## Pyruvate dehydrogenase phosphatase regulatory subunit (PDPR) in Macaca fascicularis

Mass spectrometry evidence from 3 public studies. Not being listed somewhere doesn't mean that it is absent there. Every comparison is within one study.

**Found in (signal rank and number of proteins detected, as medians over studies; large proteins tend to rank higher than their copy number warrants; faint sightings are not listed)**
- sperm	#480 of 1500 (1 study)
- liver	#2300 of 4300 (1 study)
- spinal cord	#3000 of 5200 (1 study)
- cerebral cortex	#3100 of 5300 (1 study)